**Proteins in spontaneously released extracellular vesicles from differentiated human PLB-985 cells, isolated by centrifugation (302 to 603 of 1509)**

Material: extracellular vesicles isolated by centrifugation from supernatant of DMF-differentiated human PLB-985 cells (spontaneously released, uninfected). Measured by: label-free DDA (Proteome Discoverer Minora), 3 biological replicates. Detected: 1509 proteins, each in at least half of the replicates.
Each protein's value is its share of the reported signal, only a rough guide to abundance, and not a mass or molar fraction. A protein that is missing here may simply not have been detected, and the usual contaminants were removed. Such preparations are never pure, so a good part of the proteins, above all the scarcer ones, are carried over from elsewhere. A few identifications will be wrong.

| gene | protein id | protein | share (ppm) | annotated in |
| --- | --- | --- | --- | --- |
| LSP1 | P33241 | Lymphocyte-specific protein 1 | 430 | cell membrane |
| KOW | J3QQQ9 | KOW domain-containing protein | 430 |  |
| TXN | P10599 | Thioredoxin | 430 | nucleus and cytoplasm |
| FABP5 | Q01469 | Fatty acid-binding protein 5 | 430 | cytoplasm and nucleus |
| LMNB1 | P20700 | Lamin-B1 | 430 | nucleus |
| GLUD1 | P00367 | Glutamate dehydrogenase 1, mitochondrial | 420 | mitochondrion and endoplasmic reticulum |
| CYCS | C9JFR7 | Cytochrome c | 420 |  |
| OSTF1 | Q92882 | Osteoclast-stimulating factor 1 | 420 | cytoplasm |
| RALB | P11234 | Ras-related protein Ral-B | 420 | cell membrane and midbody |
| IQGAP2 | Q13576 | Ras GTPase-activating-like protein IQGAP2 | 420 |  |
| DYNC1H1 | Q14204 | Cytoplasmic dynein 1 heavy chain 1 | 420 | cytoplasm and cytoskeleton |
| CD82 | P27701 | CD82 antigen | 420 | cell membrane and cytoplasmic vesicle |
| RASA3 | Q14644 | Ras GTPase-activating protein 3 | 420 | cell membrane |
| CD33 | P20138 | Myeloid cell surface antigen CD33 | 420 | cell membrane and peroxisome |
| PSMB6 | P28072 | Proteasome subunit beta type-6 | 420 | cytoplasm and nucleus |
| HYOU1 | Q9Y4L1 | Hypoxia up-regulated protein 1 | 410 | endoplasmic reticulum |
| HNRNPK | P61978 | Heterogeneous nuclear ribonucleoprotein K | 410 | cytoplasm and nucleus |
| GYS1 | P13807 | Glycogen [starch] synthase, muscle | 410 |  |
| NPEPPS | E9PLK3 | Aminopeptidase | 400 |  |
| SUB1 | P53999 | Activated RNA polymerase II transcriptional coactivator p15 | 400 | nucleus |
| RPSA | P08865 | Small ribosomal subunit protein uS2 | 400 | cell membrane and cytoplasm |
| PSMB7 | Q99436 | Proteasome subunit beta type-7 | 400 | cytoplasm and nucleus |
| RPL12 | P30050 | Large ribosomal subunit protein uL11 | 400 | cytoplasm |
| GRB2 | P62993 | Growth factor receptor-bound protein 2 | 400 | nucleus and cytoplasm |
| PECAM1 | P16284 | Platelet endothelial cell adhesion molecule | 400 | cell membrane and membrane raft |
| SLC16A1 | P53985 | Monocarboxylate transporter 1 | 390 | cell membrane and basolateral cell membrane |
| ABI1 | Q8IZP0 | Abl interactor 1 | 390 | cytoplasm and nucleus |
| PLXNB2 | O15031 | Plexin-B2 | 390 | cell membrane |
| PRDX5 | P30044 | Peroxiredoxin-5, mitochondrial | 390 | mitochondrion and cytoplasm |
| BST1 | Q10588 | ADP-ribosyl cyclase/cyclic ADP-ribose hydrolase 2 | 390 | cell membrane |
| RPL10 | P27635 | Large ribosomal subunit protein uL16 | 390 | cytoplasm |
| HEXB | P07686 | Beta-hexosaminidase subunit beta | 390 | lysosome and cytoplasmic vesicle |
| ATP6V1B2 | P21281 | V-type proton ATPase subunit B, brain isoform | 390 | apical cell membrane and melanosome |
| RPL18A | M0R3D6 | 60S ribosomal protein L18a | 380 |  |
| PDXK | O00764 | Pyridoxal kinase | 380 | cytoplasm and cytosol |
| ECH1 | Q13011 | Delta(3,5)-Delta(2,4)-dienoyl-CoA isomerase, mitochondrial | 380 | mitochondrion and peroxisome |
| PGM2 | Q96G03 | Phosphopentomutase | 380 | cytoplasm and cytosol |
| LMAN2 | Q12907 | Vesicular integral-membrane protein VIP36 | 380 | endoplasmic reticulum and Golgi |
| CNDP2 | Q96KP4 | Cytosolic non-specific dipeptidase | 370 | cytoplasm |
| VPS35 | Q96QK1 | Vacuolar protein sorting-associated protein 35 | 370 | cytoplasm and membrane |
| SRGN | P10124 | Serglycin | 370 | cytoplasmic granule and cytolytic granule |
| M6PR | P20645 | Cation-dependent mannose-6-phosphate receptor | 370 | lysosome |
| FMNL1 | O95466 | Formin-like protein 1 | 370 | cytoplasm and cell membrane |
| GOT1 | P17174 | Aspartate aminotransferase, cytoplasmic | 370 | cytoplasm |
| DPYSL2 | Q16555 | Dihydropyrimidinase-related protein 2 | 370 | cytoplasm and cytosol |
| HDAC2 | Q92769 | Histone deacetylase 2 | 360 | nucleus and cytoplasm |
| SRI | P30626 | Sorcin | 360 | cytoplasm and sarcoplasmic reticulum membrane |
| CD48 | P09326 | CD48 antigen | 360 | cell membrane and membrane raft |
| CYFIP2 | E7EVJ5 | Cytoplasmic FMR1-interacting protein | 350 |  |
| HMGB1 | Q5T7C4 | High mobility group protein B1 | 350 |  |
| IST1 | P53990 | IST1 homolog | 350 | cytoplasmic vesicle and cytoplasm |
| PKM | P14618 | Pyruvate kinase PKM | 350 | cytoplasm and nucleus |
| H1-4 | P10412 | Histone H1.4 | 350 | nucleus and chromosome |
| PSMB2 | P49721 | Proteasome subunit beta type-2 | 350 | cytoplasm and nucleus |
| GSR | P00390 | Glutathione reductase, mitochondrial | 350 | mitochondrion and cytoplasm |
| ARF6 | P62330 | ADP-ribosylation factor 6 | 350 | cytoplasm and cytosol |
| DPP7 | Q9UHL4 | Dipeptidyl peptidase 2 | 340 | lysosome and cytoplasmic vesicle |
| RPL32 | D3YTB1 | 60S ribosomal protein L32 | 340 |  |
| PRKCSH | K7ELL7 | Glucosidase 2 subunit beta | 340 |  |
| FTH1 | P02794 | Ferritin heavy chain | 340 | cytoplasm and lysosome |
| B2M | P61769 | Beta-2-microglobulin | 340 | secreted and cell surface |
| MTHFD1 | P11586 | C-1-tetrahydrofolate synthase, cytoplasmic | 340 | cytoplasm |
| SPTAN1 | Q13813 | Spectrin alpha chain, non-erythrocytic 1 | 340 | cytoplasm and cytoskeleton |
| RGS19 | P49795 | Regulator of G-protein signaling 19 | 340 | membrane |
| SYNGR2 | O43760 | Synaptogyrin-2 | 340 | cytoplasmic vesicle membrane and cytoplasmic vesicle |
| GNG2 | P59768 | Guanine nucleotide-binding protein G(I)/G(S)/G(O) subunit gamma-2 | 340 | cell membrane |
| TAOK3 | Q9H2K8 | Serine/threonine-protein kinase TAO3 | 340 | cytoplasm and cell membrane |
| HEXA | P06865 | Beta-hexosaminidase subunit alpha | 340 | lysosome |
| TFRC | P02786 | Transferrin receptor protein 1 | 330 | cell membrane and melanosome |
| PABPC1 | A0A7I2V649 | Polyadenylate-binding protein 1 | 330 |  |
| ACAT2 | Q9BWD1 | Acetyl-CoA acetyltransferase, cytosolic | 330 | cytoplasm and cytosol |
| PRDX3 | P30048 | Thioredoxin-dependent peroxide reductase, mitochondrial | 330 | mitochondrion and cytoplasm |
| STX4 | Q12846 | Syntaxin-4 | 330 | cell membrane and cell projection |
| SYK | P43405 | Tyrosine-protein kinase SYK | 330 | cell membrane and cytoplasm |
| KCNAB2 | Q13303 | Voltage-gated potassium channel subunit beta-2 | 330 | cytoplasm and membrane |
| RPL17 | J3KRX5 | 60S ribosomal protein L17 | 330 |  |
| RAP1B | P61224 | Ras-related protein Rap-1b | 330 | cell membrane and cytoplasm |
| ILF3 | Q12906 | Interleukin enhancer-binding factor 3 | 330 | nucleus and nucleolus |
| SSB | P05455 | Lupus La protein | 320 | nucleus |
| VASP | P50552 | Vasodilator-stimulated phosphoprotein | 320 | cytoplasm and cytoskeleton |
| RPS5 | M0R0F0 | 40S ribosomal protein S5 | 320 |  |
| RPS20 | P60866 | Small ribosomal subunit protein uS10 | 320 | cytoplasm |
| TSN | Q15631 | Translin | 320 | cytoplasm and nucleus |
| IGF2R | P11717 | Cation-independent mannose-6-phosphate receptor | 320 | Golgi and endosome membrane |
| TMEM30A | Q9NV96 | Cell cycle control protein 50A | 320 | membrane and cell membrane |
| XRCC5 | P13010 | X-ray repair cross-complementing protein 5 | 320 | nucleus and nucleolus |
| DNM2 | P50570 | Dynamin-2 | 320 | cytoplasm and cytoskeleton |
| CLIC4 | Q9Y696 | Chloride intracellular channel protein 4 | 320 | cytoplasm and cytoskeleton |
| DSP | P15924 | Desmoplakin | 310 | cell junction and desmosome |
| PKN1 | Q16512 | Serine/threonine-protein kinase N1 | 310 | cytoplasm and nucleus |
| RSL1D1 | O76021 | Ribosomal L1 domain-containing protein 1 | 310 | nucleus and nucleolus |
| DSTN | P60981 | Destrin | 310 |  |
| RTN3 | O95197 | Reticulon-3 | 310 | endoplasmic reticulum and Golgi |
| LAMP2 | P13473 | Lysosome-associated membrane glycoprotein 2 | 310 | lysosome and endosome membrane |
| PHGDH | O43175 | D-3-phosphoglycerate dehydrogenase | 310 |  |
| AP2M1 | Q96CW1 | AP-2 complex subunit mu | 310 | cell membrane and membrane |
| NIBAN1 | Q9BZQ8 | Protein Niban 1 | 300 | cytoplasm and membrane |
| PPP2R1A | P30153 | Serine/threonine-protein phosphatase 2A 65 kDa regulatory subunit A alpha isoform | 300 | cytoplasm and nucleus |
| CTSC | P53634 | Dipeptidyl peptidase 1 | 300 | lysosome |
| CD63 | F8VWK8 | Tetraspanin | 300 |  |
| RNPEP | A6NKB8 | Aminopeptidase B | 300 |  |
| S100A6 | P06703 | Protein S100-A6 | 300 | nucleus and cytoplasm |
| RPS14 | A0A2R8Y811 | 40S ribosomal protein S14 | 300 |  |
| AZU1 | P20160 | Azurocidin | 300 | cytoplasmic granule membrane |
| PLP2 | Q04941 | Proteolipid protein 2 | 290 | membrane |
| COPA | P53621 | Coatomer subunit alpha | 290 | cytoplasm and Golgi |
| GCA | P28676 | Grancalcin | 290 | cytoplasm and cytoplasmic granule membrane |
| FKBP4 | Q02790 | Peptidyl-prolyl cis-trans isomerase FKBP4 | 290 | cytoplasm and cytosol |
| STXBP3 | O00186 | Syntaxin-binding protein 3 | 290 | cytoplasm and cytosol |
| INPP5D | Q92835 | Phosphatidylinositol 3,4,5-trisphosphate 5-phosphatase 1 | 290 | cytoplasm and cell membrane |
| TNPO1 | Q92973 | Transportin-1 | 290 | cytoplasm and nucleus |
| EFHD2 | Q96C19 | EF-hand domain-containing protein D2 | 290 | membrane raft |
| UBE2N | P61088 | Ubiquitin-conjugating enzyme E2 N | 280 | nucleus and cytoplasm |
| GDI2 | P50395 | Rab GDP dissociation inhibitor beta | 280 | cytoplasm and membrane |
| HADHB | P55084 | Trifunctional enzyme subunit beta, mitochondrial | 280 | mitochondrion and endoplasmic reticulum |
| CAND1 | Q86VP6 | Cullin-associated NEDD8-dissociated protein 1 | 280 | cytoplasm and nucleus |
| NME1 | P15531 | Nucleoside diphosphate kinase A | 280 | cytoplasm and nucleus |
| RPS23 | P62266 | Small ribosomal subunit protein uS12 | 280 | cytoplasm and cytosol |
| IDH1 | O75874 | Isocitrate dehydrogenase [NADP] cytoplasmic | 280 | cytoplasm and cytosol |
| SNX5 | Q9Y5X3 | Sorting nexin-5 | 280 | endosome and early endosome |
| HK3 | P52790 | Hexokinase-3 | 280 |  |
| RARS1 | P54136 | Arginine--tRNA ligase, cytoplasmic | 280 | cytoplasm and cytosol |
| LYN | P07948 | Tyrosine-protein kinase Lyn | 280 | cell membrane and nucleus |
| ACTG1 | P63261 | Actin, cytoplasmic 2 | 280 | cytoplasm and cytoskeleton |
| ARHGEF2 | V9GYM8 | Guanine nucleotide exchange factor H1 | 280 |  |
| ALOX5AP | A0A087WW23 | Arachidonate 5-lipoxygenase-activating protein | 270 |  |
| RPS19 | P39019 | Small ribosomal subunit protein eS19 | 270 | cytoplasm and nucleus |
| RPL19 | A0A7I2YQG2 | 60S ribosomal protein L19 | 270 |  |
| RPL5 | A0A2R8Y6J3 | 60S ribosomal protein L5 | 270 |  |
| WASF2 | Q9Y6W5 | Actin-binding protein WASF2 | 270 | cytoplasm and cytoskeleton |
| CHI3L1 | P36222 | Chitinase-3-like protein 1 | 270 | secreted and extracellular space |
| SEPTIN2 | Q15019 | Septin-2 | 270 | cytoplasm and cytoskeleton |
| ANP32A | P39687 | Acidic leucine-rich nuclear phosphoprotein 32 family member A | 270 | nucleus and cytoplasm |
| DPP3 | G3V180 | Dipeptidyl peptidase 3 | 270 |  |
| FCGR2A | P12318 | Low affinity immunoglobulin gamma Fc region receptor II-a | 270 | cell membrane |
| RAB35 | F5H157 | Ras-related protein Rab-35 | 270 |  |
| FH | P07954 | Fumarate hydratase, mitochondrial | 270 | mitochondrion and cytoplasm |
| GLO1 | Q04760 | Lactoylglutathione lyase | 270 |  |
| GOT2 | P00505 | Aspartate aminotransferase, mitochondrial | 270 | mitochondrion and cell membrane |
| BASP1 | P80723 | Brain acid soluble protein 1 | 260 | cell membrane and cell projection |
| APMAP | Q9HDC9 | Adipocyte plasma membrane-associated protein | 260 | membrane |
| BLMH | Q13867 | Bleomycin hydrolase | 260 | cytoplasm and cytoplasmic granule |
| RPS7 | P62081 | Small ribosomal subunit protein eS7 | 260 | cytoplasm and cytoskeleton |
| MIF | P14174 | Macrophage migration inhibitory factor | 260 | secreted and cytoplasm |
| ADSL | A0A1B0GTJ7 | Adenylosuccinate lyase | 260 |  |
| RPL14 | P50914 | Large ribosomal subunit protein eL14 | 260 | cytoplasm |
| STK26 | Q8NBY1 | Serine/threonine-protein kinase 26 | 260 |  |
| PFKL | P17858 | ATP-dependent 6-phosphofructokinase, liver type | 260 | cytoplasm |
| HSPA1B | A0A0G2JIW1 | Heat shock 70 kDa protein 1B | 260 |  |
| HNRNPL | P14866 | Heterogeneous nuclear ribonucleoprotein L | 250 | nucleus and nucleoplasm |
| SNRPD2 | P62316 | Small nuclear ribonucleoprotein Sm D2 | 250 | cytoplasm and cytosol |
| SCAMP2 | O15127 | Secretory carrier-associated membrane protein 2 | 250 | Golgi and recycling endosome membrane |
| PSMA2 | P25787 | Proteasome subunit alpha type-2 | 250 | cytoplasm and nucleus |
| NCF2 | P19878 | Neutrophil cytosol factor 2 | 250 | cytoplasm |
| SPTBN1 | Q01082 | Spectrin beta chain, non-erythrocytic 1 | 250 | cytoplasm and cytoskeleton |
| PRTN3 | U3KPS2 | Myeloblastin | 250 |  |
| ATP2A3 | Q93084 | Sarcoplasmic/endoplasmic reticulum calcium ATPase 3 | 250 | nucleus and endoplasmic reticulum |
| PRDX4 | Q13162 | Peroxiredoxin-4 | 250 | cytoplasm and endoplasmic reticulum |
| SORD | Q00796 | Sorbitol dehydrogenase | 250 | mitochondrion and cell projection |
| GLB1 | P16278 | Beta-galactosidase | 250 | lysosome and cytoplasm |
| LARS1 | A0A6I8PL42 | Leucyl-tRNA synthetase | 250 |  |
| ITGAX | P20702 | Integrin alpha-X | 250 | membrane |
| HMGB2 | P26583 | High mobility group protein B2 | 240 | nucleus and chromosome |
| ATP5F1C | P36542 | ATP synthase F(1) complex subunit gamma, mitochondrial | 240 | mitochondrion |
| UGGT1 | Q9NYU2 | UDP-glucose:glycoprotein glucosyltransferase 1 | 240 | endoplasmic reticulum |
| RPL31 | H7C2W9 | 60S ribosomal protein L31 | 240 |  |
| LNPEP | Q9UIQ6 | Leucyl-cystinyl aminopeptidase | 240 | cell membrane and secreted |
| GGH | Q92820 | Gamma-glutamyl hydrolase | 240 | secreted and extracellular space |
| VDAC1 | P21796 | Non-selective voltage-gated ion channel VDAC1 | 240 | mitochondrion and cell membrane |
| GARS1 | A0A6Q8PGZ8 | Diadenosine tetraphosphate synthetase | 240 |  |
| RPL11 | P62913 | Large ribosomal subunit protein uL5 | 240 | nucleus and nucleolus |
| RPL28 | H0YKD8 | 60S ribosomal protein L28 | 240 |  |
| ARL8B | Q9NVJ2 | ADP-ribosylation factor-like protein 8B | 240 | late endosome membrane and lysosome |
| CPNE1 | B0QZ18 | Copine-1 | 240 |  |
| WARS1 | P23381 | Tryptophan--tRNA ligase, cytoplasmic | 240 | cytoplasm |
| ATP6V1E1 | P36543 | V-type proton ATPase subunit E 1 | 240 | apical cell membrane and cytoplasmic vesicle |
| HINT1 | D6RE99 | Histidine triad nucleotide-binding protein 1 | 230 |  |
| ITGA4 | P13612 | Integrin alpha-4 | 230 | membrane |
| EEF1D | P29692 | Elongation factor 1-delta | 230 | nucleus |
| SRSF1 | J3KTL2 | Serine/arginine-rich splicing factor 1 | 230 |  |
| AARS1 | A0A6Q8PGN5 | Alanine--tRNA ligase | 230 |  |
| NONO | A0A7I2V464 | Non-POU domain-containing octamer-binding protein | 230 |  |
| RUVBL1 | Q9Y265 | RuvB-like 1 | 230 | nucleus and nucleoplasm |
| RAP2C | Q9Y3L5 | Ras-related protein Rap-2c | 230 | cytoplasm and recycling endosome membrane |
| PSMB5 | P28074 | Proteasome subunit beta type-5 | 220 | cytoplasm and nucleus |
| RAB14 | P61106 | Ras-related protein Rab-14 | 220 | recycling endosome and early endosome membrane |
| ROCK1 | Q13464 | Rho-associated protein kinase 1 | 220 | cytoplasm and cytoskeleton |
| PSMD2 | Q13200 | 26S proteasome non-ATPase regulatory subunit 2 | 220 |  |
| SQOR | Q9Y6N5 | Sulfide:quinone oxidoreductase, mitochondrial | 220 | mitochondrion |
| RPL36 | Q9Y3U8 | Large ribosomal subunit protein eL36 | 220 | cytoplasm and cytosol |
| HADHA | H0YFD6 | Enoyl-CoA hydratase | 220 |  |
| LMAN1 | P49257 | Protein ERGIC-53 | 220 | endoplasmic reticulum and Golgi |
| ATP6V0D1 | F5GYQ1 | V-type proton ATPase subunit | 220 |  |
| GNB2 | P62879 | Guanine nucleotide-binding protein G(I)/G(S)/G(T) subunit beta-2 | 210 | cytoplasm and perinuclear region |
| TUFM | P49411 | Elongation factor Tu, mitochondrial | 210 | mitochondrion |
| SELPLG | Q14242 | P-selectin glycoprotein ligand 1 | 210 | membrane |
| TSNAX | Q99598 | Translin-associated protein X | 210 | cytoplasm and perinuclear region |
| HLA-B | P01889 | HLA class I histocompatibility antigen, B alpha chain | 210 | cell membrane and endoplasmic reticulum |
| RUVBL2 | Q9Y230 | RuvB-like 2 | 210 | nucleus and nucleoplasm |
| DDB1 | Q16531 | DNA damage-binding protein 1 | 210 | cytoplasm and nucleus |
| DDX17 | A0A5H1ZRQ2 | RNA helicase | 210 |  |
| ERO1A | Q96HE7 | ERO1-like protein alpha | 210 | endoplasmic reticulum and Golgi |
| VAT1 | Q99536 | Synaptic vesicle membrane protein VAT-1 homolog | 210 | cytoplasm and mitochondrion |
| RAB5C | P51148 | Ras-related protein Rab-5C | 200 | cell membrane and early endosome membrane |
| SNAP23 | O00161 | Synaptosomal-associated protein 23 | 200 | cell membrane and synapse |
| DNAJC5 | Q9H3Z4 | DnaJ homolog subfamily C member 5 | 200 | cytoplasm and cytosol |
| AP1M1 | Q9BXS5 | AP-1 complex subunit mu-1 | 200 | Golgi and cytoplasmic vesicle |
| DDOST | P39656 | Dolichyl-diphosphooligosaccharide--protein glycosyltransferase 48 kDa subunit | 200 | endoplasmic reticulum |
| PPP2R5A | Q15172 | Serine/threonine-protein phosphatase 2A 56 kDa regulatory subunit alpha isoform | 200 | cytoplasm and nucleus |
| RPL23A | K7EJV9 | 60S ribosomal protein L23a | 200 |  |
| HCK | J3KPD6 | Tyrosine-protein kinase | 200 |  |
| TSG101 | F5H442 | Tumor susceptibility gene 101 protein | 200 |  |
| XPO1 | A0A7I2V461 | Exportin-1 | 200 |  |
| RAP2B | P61225 | Ras-related protein Rap-2b | 200 | recycling endosome membrane |
| SFPQ | P23246 | Splicing factor, proline- and glutamine-rich | 200 | nucleus and cytoplasm |
| RPS6 | P62753 | Small ribosomal subunit protein eS6 | 200 | cytoplasm and nucleus |
| TMC8 | Q8IU68 | Transmembrane channel-like protein 8 | 190 | endoplasmic reticulum and Golgi |
| PHB2 | Q99623 | Prohibitin-2 | 190 | mitochondrion and cytoplasm |
| YARS1 | P54577 | Tyrosine--tRNA ligase, cytoplasmic | 190 | cytoplasm and nucleus |
| RPS27 | P42677 | Small ribosomal subunit protein eS27 | 190 | cytoplasm and nucleus |
| SSBP1 | Q04837 | Single-stranded DNA-binding protein, mitochondrial | 190 | mitochondrion |
| MOB1B | Q7L9L4 | MOB kinase activator 1B | 190 | cytoplasm and nucleus |
| PCNA | P12004 | Proliferating cell nuclear antigen | 190 | nucleus |
| MGAM | O43451 | Maltase-glucoamylase | 190 | apical cell membrane |
| WAS | P42768 | Actin nucleation-promoting factor WAS | 190 | cytoplasm and cytoskeleton |
| TWF2 | A0A7I2V2U8 | Twinfilin-2 | 180 |  |
| GNS | P15586 | N-acetylglucosamine-6-sulfatase | 180 | lysosome |
| PHB1 | P35232 | Prohibitin 1 | 180 | mitochondrion and nucleus |
| MAPK1 | P28482 | Mitogen-activated protein kinase 1 | 180 | cytoplasm and cytoskeleton |
| ANXA3 | P12429 | Annexin A3 | 180 |  |
| PPIH | O43447 | Peptidyl-prolyl cis-trans isomerase H | 180 | nucleus and cytoplasm |
| EIF4A1 | P60842 | Eukaryotic initiation factor 4A-I | 180 | cytoplasm and perinuclear region |
| TNFAIP8 | O95379 | Tumor necrosis factor alpha-induced protein 8 | 180 | cytoplasm |
| TMED10 | P49755 | Transmembrane emp24 domain-containing protein 10 | 180 | endoplasmic reticulum and Golgi |
| YBX1 | H0Y449 | Y-box-binding protein 1 | 180 |  |
| MAT2A | P31153 | S-adenosylmethionine synthase isoform type-2 | 180 |  |
| GNB4 | Q9HAV0 | Guanine nucleotide-binding protein subunit beta-4 | 180 |  |
| TXNRD1 | F8W809 | Thioredoxin-disulfide reductase | 180 |  |
| EIF6 | P56537 | Eukaryotic translation initiation factor 6 | 180 | cytoplasm and nucleus |
| RPL24 | P83731 | Large ribosomal subunit protein eL24 | 180 | cytoplasm |
| TUBA4A | P68366 | Tubulin alpha-4A chain | 180 | cytoplasm and cytoskeleton |
| NUTF2 | P61970 | Nuclear transport factor 2 | 180 | cytoplasm and cytosol |
| RPS12 | P25398 | Small ribosomal subunit protein eS12 | 180 | cytoplasm and nucleus |
| PRMT5 | O14744 | Protein arginine N-methyltransferase 5 | 170 | cytoplasm and nucleus |
| PGM1 | A0A3B3ITK7 | Phosphoglucomutase-1 | 170 |  |
| GPX1 | A0A087WUQ6 | Glutathione peroxidase | 170 |  |
| IL1RAP | Q9NPH3 | Interleukin-1 receptor accessory protein | 170 | cell membrane and secreted |
| RPL29 | A0A3B3ITT5 | 60S ribosomal protein L29 | 170 |  |
| AKR7A2 | O43488 | Aflatoxin B1 aldehyde reductase member 2 | 170 | mitochondrion and Golgi |
| EBP | Q15125 | 3-beta-hydroxysteroid-Delta(8),Delta(7)-isomerase | 170 | endoplasmic reticulum and nucleus |
| ATP6V0A1 | Q93050 | V-type proton ATPase 116 kDa subunit a 1 | 170 | cytoplasmic vesicle and clathrin-coated vesicle membrane |
| EIF5A | I3L397 | Eukaryotic translation initiation factor 5A | 170 |  |
| TPT1 | Q5W0H4 | Translationally-controlled tumor protein | 170 |  |
| PPP1CA | P62136 | Serine/threonine-protein phosphatase PP1-alpha catalytic subunit | 170 | cytoplasm and nucleus |
| TSPAN14 | Q8NG11 | Tetraspanin-14 | 170 | cell membrane |
| SND1 | Q7KZF4 | Staphylococcal nuclease domain-containing protein 1 | 170 | cytoplasm and nucleus |
| COPG1 | Q9Y678 | Coatomer subunit gamma-1 | 170 | cytoplasm and Golgi |
| ILF2 | B4DY09 | Interleukin enhancer-binding factor 2 | 160 |  |
| TPP1 | O14773 | Tripeptidyl-peptidase 1 | 160 | lysosome and melanosome |
| HARS1 | A0A6Q8PHA5 | Histidine--tRNA ligase, cytoplasmic | 160 |  |
| SNRPA | P09012 | U1 small nuclear ribonucleoprotein A | 160 | nucleus |
| PSMD6 | Q15008 | 26S proteasome non-ATPase regulatory subunit 6 | 160 |  |
| PTBP1 | A6NLN1 | Polypyrimidine tract-binding protein 1 | 160 |  |
| NPTN | Q9Y639 | Neuroplastin | 160 | cell membrane and postsynaptic density |
| CPPED1 | Q9BRF8 | Serine/threonine-protein phosphatase CPPED1 | 160 | cytoplasm |
| PSMB3 | P49720 | Proteasome subunit beta type-3 | 160 | cytoplasm and nucleus |
| TMC6 | Q7Z403 | Transmembrane channel-like protein 6 | 160 | endoplasmic reticulum and Golgi |
| EIF3H | A0A087WZK9 | Eukaryotic translation initiation factor 3 subunit H | 160 |  |
| UBE2L3 | P68036 | Ubiquitin-conjugating enzyme E2 L3 | 160 | nucleus and cytoplasm |
| SIGLEC5 | O15389 | Sialic acid-binding Ig-like lectin 5 | 160 | membrane |
| RPL30 | E5RI99 | 60S ribosomal protein L30 | 160 |  |
| CYBRD1 | Q53TN4 | Plasma membrane ascorbate-dependent reductase CYBRD1 | 160 | cell membrane and apical cell membrane |
| CAPN1 | P07384 | Calpain-1 catalytic subunit | 160 | cytoplasm and cell membrane |
| ESYT2 | A0A499FIX8 | Extended synaptotagmin-2 | 150 |  |
| RBBP4 | Q09028 | Histone-binding protein RBBP4 | 150 | nucleus and chromosome |
| LPCAT2 | Q7L5N7 | Lysophosphatidylcholine acyltransferase 2 | 150 | endoplasmic reticulum and Golgi |
| IPO5 | O00410 | Importin-5 | 150 | cytoplasm and nucleus |
| GMFG | O60234 | Glia maturation factor gamma | 150 |  |
| VARS1 | P26640 | Valine--tRNA ligase | 150 |  |
| KRAS | P01116 | GTPase KRas | 150 | cell membrane and endomembrane system |
| CHMP2A | O43633 | Charged multivesicular body protein 2a | 150 | late endosome membrane and nucleus |
| HNRNPF | P52597 | Heterogeneous nuclear ribonucleoprotein F | 150 | nucleus and nucleoplasm |
| VPS4B | O75351 | Vacuolar protein sorting-associated protein 4B | 150 | late endosome membrane |
| KARS1 | Q15046 | Lysine--tRNA ligase | 150 | cytoplasm and cytosol |
| RAB8A | P61006 | Ras-related protein Rab-8A | 150 | cell membrane and Golgi |
| DDX39B | Q13838 | Spliceosome RNA helicase DDX39B | 150 | nucleus and cytoplasm |
| CD81 | E9PRJ8 | Tetraspanin | 150 |  |
| PRCP | P42785 | Lysosomal Pro-X carboxypeptidase | 150 | lysosome |
| IDH2 | P48735 | Isocitrate dehydrogenase [NADP], mitochondrial | 150 | mitochondrion |
| ANP32B | Q92688 | Acidic leucine-rich nuclear phosphoprotein 32 family member B | 150 | nucleus and cytoplasm |
| EIF3A | Q14152 | Eukaryotic translation initiation factor 3 subunit A | 150 | cytoplasm |
| CHMP4B | Q9H444 | Charged multivesicular body protein 4b | 150 | cytoplasm and cytosol |
| SIRPA | P78324 | Tyrosine-protein phosphatase non-receptor type substrate 1 | 150 | membrane |
| XPNPEP1 | Q9NQW7 | Xaa-Pro aminopeptidase 1 | 140 | cytoplasm and cytosol |
| PCMT1 | P22061 | Protein-L-isoaspartate(D-aspartate) O-methyltransferase | 140 | cytoplasm and cytosol |
| FAH | P16930 | Fumarylacetoacetase | 140 |  |
| RNH1 | P13489 | Ribonuclease inhibitor | 140 | cytoplasm and nucleus |
| PSMD3 | O43242 | 26S proteasome non-ATPase regulatory subunit 3 | 140 |  |
| OXCT1 | P55809 | Succinyl-CoA:3-ketoacid coenzyme A transferase 1, mitochondrial | 140 | mitochondrion |
| SCAMP3 | O14828 | Secretory carrier-associated membrane protein 3 | 140 | membrane |
| STXBP2 | Q15833 | Syntaxin-binding protein 2 | 140 |  |
| PRKCB | P05771 | Protein kinase C beta type | 140 | cytoplasm and nucleus |